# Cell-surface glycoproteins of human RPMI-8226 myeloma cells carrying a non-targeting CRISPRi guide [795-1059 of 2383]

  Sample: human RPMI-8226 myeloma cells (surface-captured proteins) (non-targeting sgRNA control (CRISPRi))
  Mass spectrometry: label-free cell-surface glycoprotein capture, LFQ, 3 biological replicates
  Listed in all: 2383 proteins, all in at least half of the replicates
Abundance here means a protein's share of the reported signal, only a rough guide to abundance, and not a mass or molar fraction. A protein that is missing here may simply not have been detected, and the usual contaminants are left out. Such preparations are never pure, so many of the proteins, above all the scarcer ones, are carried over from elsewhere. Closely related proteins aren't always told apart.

gene,name,abundance (ppm),detected in
SEC16A,Protein transport protein Sec16A,140,3/3
DDX3X/DDX3Y,ATP-dependent RNA helicase DDX3X,140,3/3
NOP2,28S rRNA (cytosine(4447)-C(5))-methyltransferase,140,3/3
FLII,Protein flightless-1 homolog,140,3/3
ABCE1,ATP-binding cassette sub-family E member 1,140,3/3
ITGAL,Integrin alpha-L,140,3/3
PUM3,Pumilio homolog 3,140,3/3
YARS1,"Tyrosine--tRNA ligase, cytoplasmic",140,3/3
IKBIP,Inhibitor of nuclear factor kappa-B kinase-interacting protein,140,3/3
PRNP,Major prion protein,140,3/3
ESYT2,Extended synaptotagmin-2,140,3/3
PVR,Poliovirus receptor,140,3/3
PFN1,Profilin-1,140,3/3
CD33,Myeloid cell surface antigen CD33,140,3/3
MESD,LRP chaperone MESD,140,3/3
DNAJC3,DnaJ homolog subfamily C member 3,140,3/3
TMCO1,Calcium load-activated calcium channel,140,3/3
RUVBL1,RuvB-like 1,140,3/3
CD276,CD276 antigen,140,3/3
EIF3I,Eukaryotic translation initiation factor 3 subunit I,140,3/3
CHRM3,Muscarinic acetylcholine receptor M3,140,3/3
EIF3D,Eukaryotic translation initiation factor 3 subunit D,130,3/3
APOOL,MICOS complex subunit MIC27,130,3/3
ATP6V1A,V-type proton ATPase catalytic subunit A,130,3/3
PSMD11,26S proteasome non-ATPase regulatory subunit 11,130,3/3
RALY,RNA-binding protein Raly,130,3/3
MAN1A2,"Mannosyl-oligosaccharide 1,2-alpha-mannosidase IB",130,3/3
TBL2,Transducin beta-like protein 2,130,3/3
ECI1,"Enoyl-CoA delta isomerase 1, mitochondrial",130,3/3
ACADVL,"Very long-chain specific acyl-CoA dehydrogenase, mitochondrial",130,3/3
UNC93B1,Protein unc-93 homolog B1,130,3/3
NOTCH2,Neurogenic locus notch homolog protein 2,130,3/3
BCHE,Cholinesterase,130,3/3
PABPC4,Polyadenylate-binding protein 4,130,3/3
RPL34,Large ribosomal subunit protein eL34,130,3/3
CCR1,C-C chemokine receptor type 1,130,3/3
EEF1B2,Elongation factor 1-beta,130,3/3
IGF2BP3,Insulin-like growth factor 2 mRNA-binding protein 3,130,3/3
DNAJA2,DnaJ homolog subfamily A member 2,130,3/3
PRDX5,"Peroxiredoxin-5, mitochondrial",130,3/3
AP3M1,AP-3 complex subunit mu-1,130,3/3
MRPL37,Large ribosomal subunit protein mL37,130,3/3
TM9SF1,Transmembrane 9 superfamily member 1,130,3/3
EIF5B,Eukaryotic translation initiation factor 5B,130,3/3
CSTB,Cystatin-B,130,3/3
NDUFA6,NADH dehydrogenase [ubiquinone] 1 alpha subcomplex subunit 6,130,3/3
IRF4,Interferon regulatory factor 4,130,3/3
PSMD1,26S proteasome non-ATPase regulatory subunit 1,130,3/3
NUP98,Nuclear pore complex protein Nup98-Nup96,130,3/3
TCOF1,Treacle protein,130,3/3
PSMC2,26S proteasome regulatory subunit 7,130,3/3
HNRNPR,Heterogeneous nuclear ribonucleoprotein R,130,3/3
IDH3A,"Isocitrate dehydrogenase [NAD] subunit alpha, mitochondrial",130,3/3
TFAM,"Transcription factor A, mitochondrial",130,3/3
MIA3,Transport and Golgi organization protein 1 homolog,130,3/3
DDX1,ATP-dependent RNA helicase DDX1,130,3/3
PSMD6,26S proteasome non-ATPase regulatory subunit 6,130,3/3
SRRM2,Serine/arginine repetitive matrix protein 2,130,3/3
GAR1,H/ACA ribonucleoprotein complex subunit 1,120,3/3
NDUFB9,NADH dehydrogenase [ubiquinone] 1 beta subcomplex subunit 9,120,3/3
TMEM214,Transmembrane protein 214,120,3/3
ECPAS,Proteasome adapter and scaffold protein ECM29,120,3/3
ITGAM,Integrin alpha-M,120,3/3
PDIA5,Protein disulfide-isomerase A5,120,3/3
LRRC8C,Volume-regulated anion channel subunit LRRC8C,120,3/3
BDH1,"D-beta-hydroxybutyrate dehydrogenase, mitochondrial",120,3/3
PRDX2,Peroxiredoxin-2,120,3/3
PECAM1,Platelet endothelial cell adhesion molecule,120,3/3
DNAJC10,DnaJ homolog subfamily C member 10,120,3/3
DDX24,ATP-dependent RNA helicase DDX24,120,3/3
NUP133,Nuclear pore complex protein Nup133,120,3/3
FANCI,Fanconi anemia group I protein,120,3/3
CDC42,Cell division control protein 42 homolog,120,3/3
AHSA1,Activator of 90 kDa heat shock protein ATPase homolog 1,120,3/3
GNL2,Nucleolar GTP-binding protein 2,120,3/3
IPO5,Importin-5,120,3/3
GOLM2,Protein GOLM2,120,3/3
CLPTM1,Putative lipid scramblase CLPTM1,120,3/3
MAN2B1,Lysosomal alpha-mannosidase,120,3/3
COLGALT1,Procollagen galactosyltransferase 1,120,3/3
RPS27L,Ribosomal protein eS27-like,120,3/3
MCAM,Cell surface glycoprotein MUC18,120,3/3
PA2G4,Proliferation-associated protein 2G4,120,3/3
RTCB,RNA-splicing ligase RtcB homolog,120,3/3
NCAPD2,Condensin complex subunit 1,120,3/3
TRIM25,E3 ubiquitin/ISG15 ligase TRIM25,120,3/3
FAM120A,Constitutive coactivator of PPAR-gamma-like protein 1,120,3/3
SNU13,NHP2-like protein 1,120,3/3
NDUFB5,"NADH dehydrogenase [ubiquinone] 1 beta subcomplex subunit 5, mitochondrial",120,3/3
DPYSL2,Dihydropyrimidinase-related protein 2,120,3/3
YWHAZ,14-3-3 protein zeta/delta,120,3/3
RAB27A,Ras-related protein Rab-27A,120,3/3
DDX18,ATP-dependent RNA helicase DDX18,110,3/3
SKIC2,Superkiller complex protein 2,110,3/3
PDCD6,Programmed cell death protein 6,110,3/3
HCFC1,Host cell factor 1,110,3/3
RAB21,Ras-related protein Rab-21,110,3/3
MSH6,DNA mismatch repair protein Msh6,110,3/3
HDAC1,Histone deacetylase 1,110,3/3
PTPRM,Receptor-type tyrosine-protein phosphatase mu,110,3/3
EEF1E1,Eukaryotic translation elongation factor 1 epsilon-1,110,3/3
ARHGAP4,Rho GTPase-activating protein 4,110,3/3
TMPO,"Lamina-associated polypeptide 2, isoform alpha",110,3/3
APP,Amyloid-beta precursor protein,110,3/3
ALG1,Chitobiosyldiphosphodolichol beta-mannosyltransferase,110,3/3
SLC26A6,Solute carrier family 26 member 6,110,3/3
CTAG1A,Cancer/testis antigen 1,110,3/3
HLA-DQB1,"HLA class II histocompatibility antigen, DQ beta 1 chain",110,3/3
THOC2,THO complex subunit 2,110,3/3
ABCF3,ATP-binding cassette sub-family F member 3,110,3/3
NUP155,Nuclear pore complex protein Nup155,110,3/3
SART3,"Spliceosome associated factor 3, U4/U6 recycling protein",110,3/3
NDUFA4,Cytochrome c oxidase subunit NDUFA4,110,3/3
ALDH9A1,4-trimethylaminobutyraldehyde dehydrogenase,110,3/3
PPA1,Inorganic pyrophosphatase,110,3/3
AP1M1,AP-1 complex subunit mu-1,110,3/3
SLC9A9,Sodium/hydrogen exchanger 9,110,3/3
FXR1,RNA-binding protein FXR1,110,3/3
SKIC3,Superkiller complex protein 3,110,3/3
MDN1,Midasin,110,3/3
WARS1,"Tryptophan--tRNA ligase, cytoplasmic",110,3/3
PNPT1,"Polyribonucleotide nucleotidyltransferase 1, mitochondrial",110,3/3
DNAJA3,"DnaJ homolog subfamily A member 3, mitochondrial",110,3/3
CEMIP2,Cell surface hyaluronidase CEMIP2,110,3/3
MRPS22,Small ribosomal subunit protein mS22,110,3/3
GMPS,GMP synthase [glutamine-hydrolyzing],110,3/3
SF3B2,Splicing factor 3B subunit 2,110,3/3
TBRG4,FAST kinase domain-containing protein 4,110,3/3
RPS5,Small ribosomal subunit protein uS7,110,3/3
TM9SF4,Transmembrane 9 superfamily member 4,110,3/3
SUN2,SUN domain-containing protein 2,100,3/3
VAV1,Proto-oncogene vav,100,3/3
AHCY,Adenosylhomocysteinase,100,3/3
SYPL1,Synaptophysin-like protein 1,100,3/3
SEC11A,Signal peptidase complex catalytic subunit SEC11A,100,3/3
CAPZA1,F-actin-capping protein subunit alpha-1,100,3/3
ENPP4,Bis(5'-adenosyl)-triphosphatase ENPP4,100,3/3
ITGB2,Integrin beta-2,100,3/3
RPS6KA3,Ribosomal protein S6 kinase alpha-3,100,3/3
EIF4A3,Eukaryotic initiation factor 4A-III,100,3/3
SF3A3,Splicing factor 3A subunit 3,100,3/3
PTDSS1,Phosphatidylserine synthase 1,100,3/3
EFNB1,Ephrin-B1,100,3/3
DDX19B,ATP-dependent RNA helicase DDX19B,100,3/3
ZDHHC5,Palmitoyltransferase ZDHHC5,100,3/3
AP2B1,AP-2 complex subunit beta,100,3/3
LDHA,L-lactate dehydrogenase A chain,100,3/3
SQSTM1,Sequestosome-1,100,3/3
GALK1,Galactokinase,100,3/3
SLC35E1,Solute carrier family 35 member E1,100,3/3
RPL30,Large ribosomal subunit protein eL30,100,3/3
NDUFA2,NADH dehydrogenase [ubiquinone] 1 alpha subcomplex subunit 2,100,3/3
RNF149,E3 ubiquitin-protein ligase RNF149,100,3/3
KIF20B,Kinesin-like protein KIF20B,100,2/3
ILVBL,2-hydroxyacyl-CoA lyase 2,100,3/3
ATP5MF,"ATP synthase F(0) complex subunit f, mitochondrial",100,3/3
NUP160,Nuclear pore complex protein Nup160,100,3/3
YWHAQ,14-3-3 protein theta,99,3/3
NCAM1,Neural cell adhesion molecule 1,99,3/3
PRP4K,Serine/threonine-protein kinase PRP4 homolog,99,3/3
MRPL50,Large ribosomal subunit protein mL50,98,3/3
PTBP1,Polypyrimidine tract-binding protein 1,98,3/3
UNC45A,Protein unc-45 homolog A,98,3/3
YIF1A,Protein YIF1A,98,3/3
CAPN1,Calpain-1 catalytic subunit,97,3/3
HS2ST1,Heparan sulfate 2-O-sulfotransferase 1,97,3/3
LPXN,Leupaxin,97,3/3
VAPA,Vesicle-associated membrane protein-associated protein A,97,3/3
PSMD13,26S proteasome non-ATPase regulatory subunit 13,96,3/3
PSMC1,26S proteasome regulatory subunit 4,96,3/3
POLRMT,"DNA-directed RNA polymerase, mitochondrial",96,3/3
UPF1,Regulator of nonsense transcripts 1,96,3/3
RAD50,DNA repair protein RAD50,95,3/3
UTP20,Small subunit processome component 20 homolog,95,3/3
ADPGK,ADP-dependent glucokinase,95,3/3
PGD,"6-phosphogluconate dehydrogenase, decarboxylating",95,3/3
TAGLN2,Transgelin-2,94,3/3
SNRPA1,U2 small nuclear ribonucleoprotein A',94,3/3
COX7A2,"Cytochrome c oxidase subunit 7A2, mitochondrial",94,3/3
SPINT1,Kunitz-type protease inhibitor 1,94,3/3
SNRPA,U1 small nuclear ribonucleoprotein A,94,3/3
DNAJC11,DnaJ homolog subfamily C member 11,93,3/3
MLEC,Malectin,93,3/3
TMEM87A,Transmembrane protein 87A,93,3/3
SUB1,Activated RNA polymerase II transcriptional coactivator p15,93,3/3
ATP13A1,Endoplasmic reticulum transmembrane helix translocase,93,3/3
SPTAN1,"Spectrin alpha chain, non-erythrocytic 1",93,3/3
CCAR2,Cell cycle and apoptosis regulator protein 2,92,3/3
SLIRP,"SRA stem-loop-interacting RNA-binding protein, mitochondrial",92,3/3
PCNA,Proliferating cell nuclear antigen,92,3/3
XPO5,Exportin-5,92,3/3
NDUFAB1,"Acyl carrier protein, mitochondrial",92,3/3
SCAMP2,Secretory carrier-associated membrane protein 2,92,3/3
DAD1,Dolichyl-diphosphooligosaccharide--protein glycosyltransferase subunit DAD1,92,3/3
UQCRQ,Cytochrome b-c1 complex subunit 8,91,3/3
LUC7L3,Luc7-like protein 3,91,3/3
FAF2,FAS-associated factor 2,91,3/3
JAK1,Tyrosine-protein kinase JAK1,91,3/3
NIBAN1,Protein Niban 1,91,3/3
TUBG1/TUBG2,Tubulin gamma-1 chain,91,3/3
TOMM22,Mitochondrial import receptor subunit TOM22 homolog,91,3/3
PRPS1,Ribose-phosphate pyrophosphokinase 1,91,3/3
GPR107,Protein GPR107,91,3/3
MRPL16,Large ribosomal subunit protein uL16m,91,3/3
MRPL3,Large ribosomal subunit protein uL3m,90,3/3
VPS13C,Intermembrane lipid transfer protein VPS13C,90,3/3
SEC22B,Vesicle-trafficking protein SEC22b,90,3/3
MILR1,Allergin-1,90,3/3
NHP2,H/ACA ribonucleoprotein complex subunit 2,90,3/3
SUPT5H,Transcription elongation factor SPT5,90,3/3
YWHAE,14-3-3 protein epsilon,90,3/3
CLN6,Ceroid-lipofuscinosis neuronal protein 6,89,3/3
ITGA3,Integrin alpha-3,89,3/3
RER1,Protein RER1,89,3/3
FEN1,Flap endonuclease 1,88,3/3
TMEM237,Transmembrane protein 237,88,3/3
TGOLN2,Trans-Golgi network integral membrane protein 2,88,3/3
DAP3,Small ribosomal subunit protein mS29,88,3/3
LRPAP1,Alpha-2-macroglobulin receptor-associated protein,88,3/3
DDX10,Probable ATP-dependent RNA helicase DDX10,88,3/3
VPS4B,Vacuolar protein sorting-associated protein 4B,88,3/3
SNRPG/SNRPGP15,Small nuclear ribonucleoprotein G,87,3/3
DDB1,DNA damage-binding protein 1,87,3/3
VPS35,Vacuolar protein sorting-associated protein 35,87,3/3
UBA5,Ubiquitin-like modifier-activating enzyme 5,87,3/3
EIF5A/EIF5A2,Eukaryotic translation initiation factor 5A-1,87,3/3
AK2,"Adenylate kinase 2, mitochondrial",87,3/3
PDHA1,"Pyruvate dehydrogenase E1 component subunit alpha, somatic form, mitochondrial",87,3/3
COPE,Coatomer subunit epsilon,87,3/3
H6PD,GDH/6PGL endoplasmic bifunctional protein,87,3/3
PSMA7,Proteasome subunit alpha type-7,87,3/3
MRPL13,Large ribosomal subunit protein uL13m,87,3/3
CNOT1,CCR4-NOT transcription complex subunit 1,86,3/3
SEMA4B,Semaphorin-4B,86,3/3
LSS,Lanosterol synthase,86,3/3
SMARCD2,SWI/SNF-related matrix-associated actin-dependent regulator of chromatin subfamily D member 2,86,3/3
SLC25A1,"Tricarboxylate transport protein, mitochondrial",86,3/3
LETM1,Mitochondrial proton/calcium exchanger protein,86,3/3
PRDX6,Peroxiredoxin-6,86,3/3
ARCN1,Coatomer subunit delta,85,3/3
TMEM126A,Transmembrane protein 126A,85,3/3
TMX1,Thioredoxin-related transmembrane protein 1,85,3/3
MBOAT7,Membrane-bound acylglycerophosphatidylinositol O-acyltransferase MBOAT7,85,3/3
U2AF1,Splicing factor U2AF 35 kDa subunit,85,3/3
STIP1,Stress-induced-phosphoprotein 1,85,3/3
MAT2A,S-adenosylmethionine synthase isoform type-2,85,3/3
KNTC1,Kinetochore-associated protein 1,85,3/3
NIPSNAP2,Protein NipSnap homolog 2,85,3/3
PIGU,GPI-anchor transamidase component PIGU,84,3/3
TUBA1C,Tubulin alpha-1C chain,84,2/3
DCTN1,Dynactin subunit 1,84,3/3
PRMT1,Protein arginine N-methyltransferase 1,84,3/3
RPS25,Small ribosomal subunit protein eS25,84,3/3
TUBGCP2,Gamma-tubulin complex component 2,83,3/3
ALG5,Dolichyl-phosphate beta-glucosyltransferase,83,3/3
EFHD2,EF-hand domain-containing protein D2,83,3/3
IPO7,Importin-7,83,3/3
SLC25A4,ADP/ATP translocase 1,83,3/3
PNN,Pinin,83,3/3
M6PR,Cation-dependent mannose-6-phosphate receptor,83,3/3
SEMA4D,Semaphorin-4D,83,3/3
KPNA2,Importin subunit alpha-1,82,3/3
TRUB2,"Pseudouridylate synthase TRUB2, mitochondrial",82,2/3
PREB,Guanine nucleotide-exchange factor SEC12,82,3/3
RPS15,Small ribosomal subunit protein uS19,81,2/3